## Proteins of goldfish (Carassius auratus) ovarian fluid [1-197 of 591]

Ovarian fluid was pooled from ovulated goldfish females and analysed by label-free shotgun proteomics. In goldfish, egg quality begins to fall within hours of ovulation, which makes this fluid a useful contrast to salmonid coelomic fluid.

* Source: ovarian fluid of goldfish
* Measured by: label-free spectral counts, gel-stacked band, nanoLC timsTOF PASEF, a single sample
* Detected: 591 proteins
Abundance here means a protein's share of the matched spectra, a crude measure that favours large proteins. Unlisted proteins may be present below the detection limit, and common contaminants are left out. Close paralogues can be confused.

| Gene or accession | Name | Abundance (%) |
| --- | --- | --- |
| XP_026138805.1 | serotransferrin-1-like | 7.2 |
| XP_026053862.1 | vitellogenin-like | 6 |
| XP_026053863.1 | vitellogenin-like | 4 |
| XP_026118398.1 | complement C3-like | 2.4 |
| XP_026067984.1 | complement C3-like | 2 |
| XP_026101468.1 | low-density lipoprotein receptor-related protein 2-like isoform X1 | 1.7 |
| XP_026053866.1 | vitellogenin-like | 1.6 |
| XP_026088937.1 | alpha-1-antitrypsin homolog | 1.5 |
| XP_026147229.1 | alpha-1-antitrypsin homolog | 1.4 |
| XP_026092125.1 | complement C3-like | 1.3 |
| XP_026053553.1 | ceruloplasmin-like | 1.2 |
| XP_026081791.1 | apolipoprotein A-I-2-like | 1.2 |
| XP_026082083.1 | alpha-2-macroglobulin-like | 1.1 |
| XP_026127351.1 | hemopexin | 1 |
| XP_026076644.1 | vitellogenin-like | 1 |
| XP_026111883.1 | ladderlectin-like | 0.94 |
| XP_026108111.1 | complement C5-like | 0.94 |
| XP_026060463.1 | fibronectin-like isoform X2 | 0.89 |
| XP_026146133.1 | plasminogen-like | 0.88 |
| XP_026139199.1 | cytosolic non-specific dipeptidase-like | 0.87 |
| XP_026053867.1 | vitellogenin-like | 0.86 |
| XP_026066431.1 | alpha-2-macroglobulin-like protein 1 | 0.84 |
| XP_026078910.1 | retinol-binding protein 4-B-like | 0.77 |
| XP_026060346.1 | ladderlectin-like | 0.75 |
| XP_026060067.1 | hemopexin-like isoform X1 | 0.71 |
| XP_026066418.1 | alpha-2-macroglobulin-like | 0.7 |
| XP_026053543.1 | antihemorrhagic factor cHLP-B-like | 0.7 |
| XP_026080029.1 | hyaluronan-binding protein 2-like | 0.65 |
| XP_026146155.1 | DBH-like monooxygenase protein 2 homolog | 0.61 |
| XP_026105487.1 | apolipoprotein A-I | 0.6 |
| XP_026067423.1 | complement component C9 | 0.6 |
| XP_026068232.1 | complement C3-like isoform X1 | 0.59 |
| XP_026053544.1 | antihemorrhagic factor cHLP-B-like | 0.59 |
| XP_026077621.1 | inter-alpha-trypsin inhibitor heavy chain H3-like | 0.59 |
| XP_026082535.1 | complement C4-like | 0.57 |
| XP_026146609.1 | apolipoprotein B-100-like | 0.56 |
| XP_026071011.1 | prothrombin-like | 0.54 |
| XP_026083769.1 | leukocyte elastase inhibitor-like isoform X2 | 0.54 |
| XP_026138201.1 | alpha-2-macroglobulin-like | 0.51 |
| XP_026138193.1 | alpha-2-macroglobulin-like | 0.5 |
| XP_026134309.1 | hyaluronan-binding protein 2-like | 0.5 |
| XP_026076883.1 | inter-alpha-trypsin inhibitor heavy chain H3-like | 0.49 |
| XP_026067292.1 | corticosteroid-binding globulin-like | 0.47 |
| XP_026090660.1 | complement component C7 | 0.45 |
| XP_026131022.1 | inter-alpha-trypsin inhibitor heavy chain H3-like isoform X2 | 0.44 |
| XP_026060405.1 | actin, cytoplasmic 1 | 0.43 |
| XP_026055660.1 | L-rhamnose-binding lectin CSL3-like | 0.42 |
| XP_026140164.1 | complement C4-B-like isoform X1 | 0.42 |
| XP_026096989.1 | sucrase-isomaltase, intestinal-like | 0.42 |
| XP_026138871.1 | serotransferrin-1-like | 0.41 |
| XP_026102234.1 | plasminogen-like | 0.38 |
| XP_026083775.1 | leukocyte elastase inhibitor-like | 0.38 |
| XP_026078365.1 | sex hormone-binding globulin-like | 0.35 |
| XP_026064709.1 | galectin-3-binding protein A-like | 0.34 |
| XP_026088141.1 | ectonucleotide pyrophosphatase/phosphodiesterase family member 2-like isoform X1 | 0.33 |
| XP_026138194.1 | alpha-2-macroglobulin-like | 0.33 |
| XP_026060336.1 | fibrinogen alpha chain-like | 0.32 |
| XP_026087964.1 | uncharacterized protein LOC113062365 | 0.31 |
| XP_026061498.1 | integrin beta-1-like isoform X3 | 0.31 |
| XP_026068420.1 | complement C3-like | 0.31 |
| XP_026091785.1 | complement factor H-like isoform X3 | 0.31 |
| XP_026053864.1 | vitellogenin-like | 0.31 |
| XP_026085491.1 | cathepsin B-like | 0.29 |
| XP_026087577.1 | uncharacterized protein LOC113062161 | 0.29 |
| XP_026075149.1 | protein AMBP | 0.28 |
| XP_026083690.1 | leukocyte elastase inhibitor-like isoform X2 | 0.27 |
| XP_026092268.1 | zinc finger CCCH domain-containing protein 13-like | 0.27 |
| XP_026110622.1 | alpha-2-macroglobulin-like | 0.26 |
| XP_026061620.1 | laminin subunit gamma-2-like | 0.26 |
| XP_026060338.1 | fibrinogen beta chain isoform X1 | 0.26 |
| XP_026067656.1 | hemoglobin subunit beta-like isoform X1 | 0.25 |
| XP_026143179.1 | carboxylesterase 5A-like | 0.25 |
| XP_026092234.1 | kininogen-1-like | 0.25 |
| XP_026139373.1 | fucolectin-3-like | 0.25 |
| XP_026126604.1 | fibrinogen gamma chain-like | 0.25 |
| XP_026075298.1 | fish-egg lectin-like | 0.25 |
| XP_026129018.1 | L-cystatin-like | 0.25 |
| XP_026051751.1 | complement factor B-like | 0.25 |
| XP_026140851.1 | apolipoprotein A-I-like | 0.24 |
| XP_026055082.1 | microfibril-associated glycoprotein 4-like | 0.23 |
| XP_026054201.1 | antithrombin-III-like | 0.23 |
| XP_026116118.1 | filamin-A-like | 0.23 |
| XP_026084037.1 | apolipoprotein A-I-like | 0.23 |
| XP_026089631.1 | protein LEG1 homolog | 0.23 |
| XP_026129566.1 | hypoxia up-regulated protein 1 | 0.22 |
| XP_026123943.1 | B-cadherin-like | 0.22 |
| XP_026125180.1 | sulfhydryl oxidase 1-like | 0.22 |
| XP_026134240.1 | angiotensinogen-like | 0.22 |
| XP_026093105.1 | complement factor I-like | 0.22 |
| XP_026111714.1 | galactose-specific lectin nattectin-like | 0.21 |
| XP_026051094.1 | complement component C6-like | 0.21 |
| XP_026052913.1 | uncharacterized protein LOC113039295 isoform X1 | 0.21 |
| XP_026108087.1 | zona pellucida sperm-binding protein 3-like | 0.21 |
| XP_026057866.1 | fibulin-1 isoform X1 | 0.21 |
| XP_026053669.1 | kininogen-2-like | 0.21 |
| XP_026111845.1 | heme-binding protein 2-like | 0.21 |
| XP_026062711.1 | alpha-2-HS-glycoprotein-like | 0.2 |
| XP_026121364.1 | jeltraxin-like | 0.2 |
| XP_026103438.1 | ectonucleotide pyrophosphatase/phosphodiesterase family member 6 | 0.2 |
| XP_026128786.1 | adhesive plaque matrix protein-like isoform X1 | 0.2 |
| XP_026080100.1 | catechol O-methyltransferase domain-containing protein 1-like | 0.2 |
| XP_026111361.1 | coagulation factor VII-like | 0.19 |
| XP_026054866.1 | rhamnose-binding lectin-like | 0.19 |
| XP_026063098.1 | basic proline-rich protein-like | 0.19 |
| XP_026107544.1 | low-density lipoprotein receptor-related protein 2-like isoform X1 | 0.19 |
| XP_026081690.1 | hephaestin-like protein 1 isoform X1 | 0.19 |
| XP_026145704.1 | apolipoprotein M-like | 0.19 |
| XP_026130810.1 | collagen alpha-1(VI) chain-like | 0.18 |
| XP_026084186.1 | extracellular matrix protein 1-like | 0.18 |
| XP_026109996.1 | hemoglobin subunit alpha | 0.18 |
| XP_026079793.1 | angiotensinogen-like | 0.18 |
| XP_026091138.1 | vitelline membrane outer layer protein 1-like | 0.18 |
| XP_026062191.1 | pancreatic alpha-amylase-like | 0.18 |
| XP_026128625.1 | plastin-2 | 0.18 |
| XP_026080572.1 | alpha-2-macroglobulin-like | 0.17 |
| XP_026099122.1 | endoplasmic reticulum chaperone BiP | 0.17 |
| XP_026147008.1 | leucine-rich alpha-2-glycoprotein-like isoform X1 | 0.17 |
| XP_026140848.1 | apolipoprotein Eb | 0.17 |
| XP_026132690.1 | heparin cofactor 2-like | 0.17 |
| XP_026076285.1 | uncharacterized protein LOC113054732 | 0.17 |
| XP_026114927.1 | cerebellin-4-like | 0.17 |
| XP_026077619.1 | inter-alpha-trypsin inhibitor heavy chain H3-like | 0.17 |
| XP_026129575.1 | heat shock cognate 71 kDa protein | 0.17 |
| XP_026056114.1 | beta-enolase | 0.17 |
| XP_026125217.1 | plasma protease C1 inhibitor-like | 0.17 |
| XP_026091591.1 | antithrombin-III-like | 0.17 |
| XP_026066884.1 | apolipoprotein A-I-like | 0.16 |
| XP_026056101.1 | complement factor I-like isoform X1 | 0.16 |
| XP_026115256.1 | beta-hexosaminidase subunit beta-like isoform X1 | 0.16 |
| XP_026084040.1 | apolipoprotein Eb-like | 0.16 |
| XP_026091802.1 | complement factor H-like | 0.16 |
| XP_026053156.1 | elastase-1-like | 0.16 |
| XP_026095705.1 | transforming growth factor beta receptor type 3-like | 0.16 |
| XP_026144515.1 | uncharacterized protein LOC113119332 | 0.16 |
| XP_026068758.1 | hepatocyte growth factor-like protein isoform X1 | 0.16 |
| XP_026096160.1 | alpha-2-macroglobulin-like | 0.16 |
| XP_026097007.1 | nucleoside diphosphate kinase | 0.16 |
| XP_026084237.1 | protein disulfide-isomerase A3-like | 0.16 |
| XP_026123457.1 | prothrombin-like | 0.16 |
| XP_026081723.1 | latexin isoform X1 | 0.15 |
| XP_026061087.1 | tubulin beta-4B chain-like | 0.15 |
| XP_026110879.1 | zona pellucida sperm-binding protein 3-like | 0.15 |
| XP_026136489.1 | saxitoxin and tetrodotoxin-binding protein 1-like | 0.15 |
| XP_026069691.1 | protein disulfide-isomerase | 0.14 |
| XP_026138187.1 | alpha-2-macroglobulin-like isoform X1 | 0.14 |
| XP_026064711.1 | galectin-3-binding protein A-like | 0.14 |
| XP_026060120.1 | carboxypeptidase B2 | 0.14 |
| XP_026094755.1 | lactadherin-like isoform X2 | 0.14 |
| XP_026137054.1 | uncharacterized protein LOC113114358 | 0.14 |
| XP_026129248.1 | flocculation protein FLO11-like | 0.14 |
| XP_026134594.1 | attractin-like isoform X1 | 0.14 |
| XP_026142553.1 | hyphally regulated cell wall protein 1-like, partial | 0.14 |
| XP_026120507.1 | basement membrane-specific heparan sulfate proteoglycan core protein-like isoform X1 | 0.14 |
| XP_026062819.1 | complement component C8 beta chain | 0.13 |
| XP_026122598.1 | uncharacterized protein LOC113105631 isoform X1 | 0.13 |
| XP_026061062.1 | elongation factor 2 | 0.13 |
| XP_026085360.1 | pancreatic alpha-amylase-like isoform X1 | 0.13 |
| XP_026117557.1 | complement component C7-like | 0.13 |
| XP_026111603.1 | apolipoprotein B-100-like isoform X1 | 0.13 |
| XP_026065700.1 | inter-alpha-trypsin inhibitor heavy chain H2-like isoform X1 | 0.13 |
| XP_026066539.1 | moesin-like | 0.13 |
| XP_026138761.1 | complement C2-like | 0.12 |
| XP_026112462.1 | vitamin D-binding protein-like isoform X1 | 0.12 |
| XP_026106557.1 | alpha-2-macroglobulin-like protein 1 | 0.12 |
| XP_026075448.1 | mucin-19-like isoform X1 | 0.12 |
| XP_026051594.1 | zona pellucida sperm-binding protein 3-like | 0.12 |
| XP_026082752.1 | alpha-actinin-4 isoform X1 | 0.12 |
| XP_026075285.1 | fish-egg lectin-like | 0.12 |
| XP_026079875.1 | complement factor D-like | 0.11 |
| XP_026076528.1 | metalloproteinase inhibitor 3-like isoform X1 | 0.11 |
| XP_026140805.1 | trypsin-3-like | 0.11 |
| XP_026058240.1 | pancreatic secretory granule membrane major glycoprotein GP2-like | 0.11 |
| XP_026053868.1 | vitellogenin-like | 0.11 |
| XP_026135476.1 | intelectin-1a-like | 0.11 |
| XP_026058456.1 | protein disulfide-isomerase A3 | 0.11 |
| XP_026056124.1 | uncharacterized protein LOC113041681 isoform X1 | 0.11 |
| XP_026131029.1 | inter-alpha-trypsin inhibitor heavy chain H3-like isoform X5 | 0.11 |
| XP_026070191.1 | tubulin alpha chain | 0.11 |
| XP_026102321.1 | hyaluronan-binding protein 2-like | 0.11 |
| XP_026092605.1 | neural cell adhesion molecule L1-like isoform X1 | 0.11 |
| XP_026137953.1 | vitamin K-dependent protein C-like | 0.11 |
| XP_026146156.1 | DBH-like monooxygenase protein 2 homolog isoform X1 | 0.11 |
| XP_026081395.1 | endoplasmin-like | 0.11 |
| XP_026087520.1 | elongation factor 1-alpha-like | 0.11 |
| XP_026090411.1 | complement factor B-like | 0.11 |
| XP_026064175.1 | fibroin heavy chain-like, partial | 0.11 |
| XP_026102579.1 | serpin A3-4-like | 0.11 |
| XP_026055559.1 | sushi, von Willebrand factor type A, EGF and pentraxin domain-containing protein 1-like isoform X1 | 0.11 |
| XP_026136741.1 | cofilin-2-like isoform X1 | 0.11 |
| XP_026062823.1 | complement component C8 alpha chain | 0.11 |
| XP_026123356.1 | 72 kDa type IV collagenase-like | 0.11 |
| XP_026131942.1 | fibroin heavy chain-like isoform X1 | 0.11 |
| XP_026127719.1 | probable serpin E3 | 0.1 |
| XP_026087276.1 | extracellular matrix protein 1-like | 0.1 |
| XP_026126797.1 | venom prothrombin activator oscutarin-C non-catalytic subunit-like | 0.1 |
| XP_026116221.1 | acidic mammalian chitinase-like | 0.1 |
| XP_026128836.1 | uncharacterized protein LOC113109494 isoform X1 | 0.094 |

Serotransferrin-1-like, several vitellogenin-like proteins and complement C3-like proteins are the most abundant. Lectins such as ladderlectin-like and rhamnose-binding lectin are also present, along with serpins and alpha-2-macroglobulins. Because the material is a pool from several females, differences between individuals cannot be resolved.